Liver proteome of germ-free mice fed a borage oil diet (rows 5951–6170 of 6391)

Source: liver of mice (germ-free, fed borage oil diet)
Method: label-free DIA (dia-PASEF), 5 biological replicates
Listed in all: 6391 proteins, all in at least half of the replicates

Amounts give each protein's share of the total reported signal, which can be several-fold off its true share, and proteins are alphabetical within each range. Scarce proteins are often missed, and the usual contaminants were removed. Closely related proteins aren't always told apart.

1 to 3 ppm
ATP-binding cassette sub-family D member 2 (Abcd2) [Q61285]; Acyl-coenzyme A synthetase ACSM2, mitochondrial (Acsm2) [Q8K0L3]; Disintegrin and metalloproteinase domain-containing protein 9 (Adam9) [Q61072]; Protein argonaute-3 (Ago3) [Q8CJF9]; Allograft inflammatory factor 1 (Aif1) [O70200]; Anaphase-promoting complex subunit 5 (Anapc5) [Q8BTZ4]; Ankyrin repeat domain-containing protein 13A (Ankrd13a) [Q80UP5]; Serine/threonine-protein phosphatase 6 regulatory ankyrin repeat subunit B (Ankrd44) [B2RXR6]; Protein ARK2N (Ark2n) [Q8BH50]; V-type proton ATPase 116 kDa subunit a 2 (Atp6v0a2) [P15920].
Copper-transporting ATPase 1 (Atp7a) [Q64430]; Beta-1,4 N-acetylgalactosaminyltransferase 1 (B4galnt1) [Q09200]; Bromodomain-containing protein 7 (Brd7) [O88665]; eIF5-mimic protein 1 (Bzw2) [Q91VK1]; Caspase activity and apoptosis inhibitor 1 (Caap1) [Q8VDY9]; Calmodulin-regulated spectrin-associated protein 1 (Camsap1) [A2AHC3]; Coiled-coil and C2 domain-containing protein 1A (Cc2d1a) [Q8K1A6]; Coiled-coil domain-containing protein 117 (Ccdc117) [Q6PB51]; Cyclin-K (Ccnk) [O88874]; Cyclin-T1 (Ccnt1) [Q9QWV9].
Monocyte differentiation antigen CD14 (Cd14) [P10810]; Complement component C1q receptor (Cd93) [O89103]; Cyclin-dependent kinase 13 (Cdk13) [Q69ZA1]; Centrosome-associated protein CEP250 (Cep250) [Q60952]; Coiled-coil-helix-coiled-coil-helix domain-containing protein 7 (Chchd7) [Q8K2Q5]; Protein CLEC16A (Clec16a) [Q80U30]; Circadian locomoter output cycles protein kaput (Clock) [O08785]; Collagen alpha-2(V) chain (Col5a2) [Q3U962]; Rootletin (Crocc) [Q8CJ40]; Beta-crystallin B3 (Crybb3) [Q9JJU9].
Cleavage stimulation factor subunit 2 tau variant (Cstf2t) [Q8C7E9]; CWF19-like protein 2 (Cwf19l2) [Q8BG79]; Steroid 17-alpha-hydroxylase/17,20 lyase (Cyp17a1) [P27786]; Death-associated protein kinase 3 (Dapk3) [O54784]; DCN1-like protein 5 (Dcun1d5) [Q9CXV9]; ATP-dependent RNA helicase DDX24 (Ddx24) [Q9ESV0]; DENN domain-containing protein 2B (Dennd2b) [Q924W7]; Dehydrogenase/reductase SDR family member 13 (Dhrs13) [Q5SS80]; Zinc finger protein DPF3 (Dpf3) [P58269]; Segment polarity protein dishevelled homolog DVL-3 (Dvl3) [Q61062].
Cytoplasmic dynein 2 intermediate chain 2 (Dync2i2) [Q5U4F6]; ELL-associated factor 1 (Eaf1) [Q9D4C5]; Engulfment and cell motility protein 1 (Elmo1) [Q8BPU7]; EGF domain-specific O-linked N-acetylglucosamine transferase (Eogt) [Q8BYW9]; E1A-binding protein p400 (Ep400) [Q8CHI8]; Band 4.1-like protein 4B (Epb41l4b) [Q9JMC8]; Epsin-2 (Epn2) [Q8CHU3]; GTPase Era, mitochondrial (Eral1) [Q9CZU4]; ETS domain-containing transcription factor ERF (Erf) [P70459]; Protein FAM13A (Fam13a) [Q8BGI4].
Extracellular serine/threonine protein kinase FAM20C (Fam20c) [Q5MJS3]; Protein FAM76B (Fam76b) [Q80XP8]; Tyrosine-protein kinase Fgr (Fgr) [P14234]; FHF complex subunit HOOK-interacting protein 1A (Fhip1a) [Q505K2]; Flt3-interacting zinc finger protein 1 (Fiz1) [Q9WTJ4]; Vascular endothelial growth factor receptor 3 (Flt4) [P35917]; G0/G1 switch protein 2 (G0s2) [Q61585]; GA-binding protein subunit beta-1 (Gabpb1) [Q00420]; Geranylgeranyl pyrophosphate synthase (Ggps1) [Q9WTN0]; PDZ domain-containing protein GIPC3 (Gipc3) [Q8R5M0].
Glycosyltransferase 8 domain-containing protein 1 (Glt8d1) [Q6NSU3]; Golgi phosphoprotein 3-like (Golph3l) [Q8R088]; G patch domain-containing protein 1 (Gpatch1) [Q9DBM1]; Histone acetyltransferase type B catalytic subunit (Hat1) [Q8BY71]; Histone deacetylase 4 (Hdac4) [Q6NZM9]; DNA helicase B (Helb) [Q6NVF4]; E3 ubiquitin-protein ligase HERC2 (Herc2) [Q4U2R1]; Protein HGH1 homolog (Hgh1) [Q8C3I8]; Protein HIRA (Hira) [Q61666]; Helicase-like transcription factor (Hltf) [Q6PCN7].
Homer protein homolog 2 (Homer2) [Q9QWW1]; Heparan sulfate 2-O-sulfotransferase 1 (Hs2st1) [Q8R3H7]; Heat shock factor protein 1 (Hsf1) [P38532]; U3 small nucleolar ribonucleoprotein protein IMP4 (Imp4) [Q8VHZ7]; Integrator complex subunit 1 (Ints1) [Q6P4S8]; Integrator complex subunit 10 (Ints10) [Q8K2A7]; Integrator complex subunit 2 (Ints2) [Q80UK8]; Inositol polyphosphate multikinase (Ipmk) [Q7TT16]; Immunoglobulin superfamily containing leucine-rich repeat protein (Islr) [Q6GU68]; Integrin alpha-8 (Itga8) [A2ARA8].
BTB/POZ domain-containing adapter for CUL3-mediated RhoA degradation protein 3 (Kctd10) [Q922M3]; ER lumen protein-retaining receptor 1 (Kdelr1) [Q99JH8]; Histone-lysine N-methyltransferase 2D (Kmt2d) [Q6PDK2]; KRR1 small subunit processome component homolog (Krr1) [Q8BGA5]; LIM domain-containing protein 1 (Limd1) [Q9QXD8]; LIM domain-containing protein 2 (Limd2) [Q8BGB5]; Protein lin-54 homolog (Lin54) [Q571G4]; Leucine-rich repeats and immunoglobulin-like domains protein 1 (Lrig1) [P70193]; Leucine-rich repeat-containing protein 14 (Lrrc14) [Q8VC16]; LysM and putative peptidoglycan-binding domain-containing protein 3 (Lysmd3) [Q99LE3].
Serine/threonine-protein kinase MARK2 (Mark2) [Q05512]; MAP/microtubule affinity-regulating kinase 3 (Mark3) [Q03141]; Protein max (Max) [P28574]; Mediator of RNA polymerase II transcription subunit 28 (Med28) [Q920D3]; Mediator of RNA polymerase II transcription subunit 29 (Med29) [Q9DB91]; E3 ubiquitin-protein ligase Midline-1 (Mid1) [O70583]; Ubiquitin carboxyl-terminal hydrolase MINDY-2 (Mindy2) [Q6PDI6]; Macrophage scavenger receptor types I and II (Msr1) [P30204]; Methionine synthase reductase (Mtrr) [Q8C1A3]; Mitochondrial ubiquitin ligase activator of NFKB 1 (Mul1) [Q8VCM5].
N-alpha-acetyltransferase 60 (Naa60) [Q9DBU2]; Nuclear distribution protein nudE-like 1 (Ndel1) [Q9ERR1]; Nectin-1 (Nectin1) [Q9JKF6]; Tumor necrosis factor receptor superfamily member 16 (Ngfr) [Q9Z0W1]; NHS-like protein 3 (Nhsl3) [A2A7S8]; Nucleolar protein 8 (Nol8) [Q3UHX0]; Polynucleotide 5'-hydroxyl-kinase NOL9 (Nol9) [Q3TZX8]; Oxysterols receptor LXR-beta (Nr1h2) [Q60644]; Oxysterols receptor LXR-alpha (Nr1h3) [Q9Z0Y9]; Bile acid receptor (Nr1h4) [Q60641].
NTF2-related export protein 1 (Nxt1) [Q9QZV9]; Outer dense fiber protein 2 (Odf2) [A3KGV1]; OTU domain-containing protein 3 (Otud3) [B1AZ99]; Phosphoprotein associated with glycosphingolipid-enriched microdomains 1 (Pag1) [Q3U1F9]; PAXIP1-associated glutamate-rich protein 1A (Pagr1a) [Q99L02]; Papilin (Papln) [Q9EPX2]; Partitioning defective 3 homolog B (Pard3b) [Q9CSB4]; Protocadherin-12 (Pcdh12) [O55134]; Programmed cell death protein 7 (Pdcd7) [Q9WTY1]; Platelet endothelial cell adhesion molecule (Pecam1) [Q08481].
Pleckstrin homology domain-containing family A member 3 (Plekha3) [Q9ERS4]; Patatin-like phospholipase domain-containing protein 2 (Pnpla2) [Q8BJ56]; DNA-directed RNA polymerase I subunit RPA1 (Polr1a) [O35134]; DNA-directed RNA polymerase I subunit RPA2 (Polr1b) [P70700]; DNA-directed RNA polymerase I subunit RPA49 (Polr1e) [Q8K202]; Protein phosphatase 1 regulatory subunit 12B (Ppp1r12b) [Q8BG95]; PRKR-interacting protein 1 (Prkrip1) [Q9CWV6]; Prostaglandin F2 receptor negative regulator (Ptgfrn) [Q9WV91]; Receptor-type tyrosine-protein phosphatase eta (Ptprj) [Q64455]; Retinoic acid early-inducible protein 1-delta (Raet1d) [Q9JI58].
Ral GTPase-activating protein subunit alpha-2 (Ralgapa2) [A3KGS3]; Ras association domain-containing protein 8 (Rassf8) [Q8CJ96]; RNA-binding protein 34 (Rbm34) [Q8C5L7]; RNA binding motif protein, X-linked-like-1 (Rbmxl1) [Q91VM5]; RCC1 and BTB domain-containing protein 2 (Rcbtb2) [Q99LJ7]; Retinol dehydrogenase 11 (Rdh11) [Q9QYF1]; ATP-dependent DNA helicase Q5 (Recql5) [Q8VID5]; RNA exonuclease 4 (Rexo4) [Q6PAQ4]; Replication factor C subunit 5 (Rfc5) [Q9D0F6]; Chaperone Ric-8A (Ric8a) [Q3TIR3].
E3 ubiquitin-protein ligase RNF125 (Rnf125) [Q9D9R0]; E3 ubiquitin-protein ligase RNF146 (Rnf146) [Q9CZW6]; E3 ubiquitin-protein ligase RNF169 (Rnf169) [E9Q7F2]; Ribosomal RNA processing protein 1 homolog B (Rrp1b) [Q91YK2]; Reticulon-1 (Rtn1) [Q8K0T0]; Myotubularin-related protein 13 (Sbf2) [E9PXF8]; Sterol regulatory element-binding protein cleavage-activating protein (Scap) [Q6GQT6]; Secretion-regulating guanine nucleotide exchange factor (Sergef) [Q80YD6]; N-lysine methyltransferase SETD6 (Setd6) [Q9CWY3]; Splicing factor, suppressor of white-apricot homolog (Sfswap) [Q3USH5].
Sphingosine-1-phosphate phosphatase 1 (Sgpp1) [Q9JI99]; Shieldin complex subunit 2 (Shld2) [Q3UEN2]; Single Ig IL-1-related receptor (Sigirr) [Q9JLZ8]; Signal-induced proliferation-associated 1-like protein 1 (Sipa1l1) [Q8C0T5]; Sickle tail protein (Skt) [A2AQ25]; Solute carrier family 12 member 2 (Slc12a2) [P55012]; Sodium-coupled neutral amino acid transporter 4 (Slc38a4) [Q8R1S9]; Small acidic protein (Smap) [Q9R0P4]; Guanine nucleotide exchange protein SMCR8 (Smcr8) [Q3UMB5]; Telomerase-binding protein EST1A (Smg6) [P61406].
Small integral membrane protein 14 (Smim14) [Q91VT8]; Spatacsin (Spg11) [Q3UHA3]; SUN domain-containing protein 1 (Sun1) [Q9D666]; TGF-beta-activated kinase 1 and MAP3K7-binding protein 3 (Tab3) [Q571K4]; Protein TANC1 (Tanc1) [Q0VGY8]; Tapasin-related protein (Tapbpl) [Q8VD31]; Putative deoxyribonuclease TATDN3 (Tatdn3) [Q3U1C6]; TBC1 domain family member 1 (Tbc1d1) [Q60949]; TBC1 domain family member 23 (Tbc1d23) [Q8K0F1]; T-complex protein 11-like protein 2 (Tcp11l2) [Q8K1H7].
Angiopoietin-1 receptor (Tek) [Q02858]; Dimethyladenosine transferase 2, mitochondrial (Tfb2m) [Q3TL26]; Transcription factor Dp-1 (Tfdp1) [Q08639]; tRNA (32-2'-O)-methyltransferase regulator THADA (Thada) [A8C756]; Delta(14)-sterol reductase TM7SF2 (Tm7sf2) [Q71KT5]; Translation machinery-associated protein 16 (Tma16) [Q9CR02]; E3 ubiquitin-protein ligase TM129 (Tmem129) [Q8K304]; Transmembrane protein 131 (Tmem131) [O70472]; Transmembrane protein 33 (Tmem33) [Q9CR67]; Tropomodulin-1 (Tmod1) [P49813].
TNFAIP3-interacting protein 1 (Tnip1) [Q9WUU8]; Trinucleotide repeat-containing gene 6B protein (Tnrc6b) [Q8BKI2]; TP53-binding protein 1 (Tp53bp1) [P70399]; Apoptosis-stimulating of p53 protein 2 (Tp53bp2) [Q8CG79]; TNF receptor-associated factor 6 (Traf6) [P70196]; Trafficking kinesin-binding protein 1 (Trak1) [Q6PD31]; Triple functional domain protein (Trio) [Q0KL02]; Telomerase RNA component interacting RNase (Trir) [Q9D735]; tRNA methyltransferase 10 homolog A (Trmt10a) [Q8C1Z8]; Short transient receptor potential channel 4-associated protein (Trpc4ap) [Q9JLV2].
Pseudouridylate synthase TRUB1 (Trub1) [Q8C0D0]; tRNA-splicing endonuclease subunit Sen54 (Tsen54) [Q8C2A2]; Tetratricopeptide repeat protein 17 (Ttc17) [E9PVB5]; Thioredoxin-like protein 4A (Txnl4a) [P83877]; Ubiquitin-conjugating enzyme E2 E2 (Ube2e2) [Q91W82]; Ubiquitin carboxyl-terminal hydrolase isozyme L1 (Uchl1) [Q9R0P9]; E3 ubiquitin-protein ligase UHRF2 (Uhrf2) [Q7TMI3]; Serine/threonine-protein kinase ULK1 (Ulk1) [O70405]; U3 small nucleolar RNA-associated protein 14 homolog A (Utp14a) [Q640M1]; Proto-oncogene vav (Vav1) [P27870].
Vacuolar protein sorting-associated protein 8 homolog (Vps8) [Q0P5W1]; von Willebrand factor C and EGF domain-containing protein (Vwce) [Q3U515]; von Willebrand factor (Vwf) [Q8CIZ8]; GATOR2 complex protein WDR59 (Wdr59) [Q8C0M0]; WD repeat-containing protein 70 (Wdr70) [Q3TWF6]; Zinc finger and BTB domain-containing protein 14 (Zbtb14) [Q08376]; Zinc finger CCCH domain-containing protein 14 (Zc3h14) [Q8BJ05]; E3 ubiquitin-protein ligase ZFP91 (Zfp91) [Q62511]; Zinc finger protein ZFPM1 (Zfpm1) [O35615]; Zinc finger FYVE domain-containing protein 26 (Zfyve26) [Q5DU37].
Zinc finger MIZ domain-containing protein 1 (Zmiz1) [Q6P1E1]; Zinc finger MYM-type protein 3 (Zmym3) [Q9JLM4]; Zinc finger protein 131 (Znf131) [Q8K3J5]; Zinc finger protein 219 (Znf219) [Q6IQX8]; Zinc finger protein 385A (Znf385a) [Q8VD12]; Zinc finger protein 428 (Znf428) [Q8C1M2]; Zinc finger protein 574 (Znf574) [Q8BY46]; Zinc finger protein 629 (Znf629) [Q6A085]; Zinc finger protein 740 (Znf740) [Q6NZQ6]; Zinc finger Ran-binding domain-containing protein 2 (Zranb2) [Q9R020].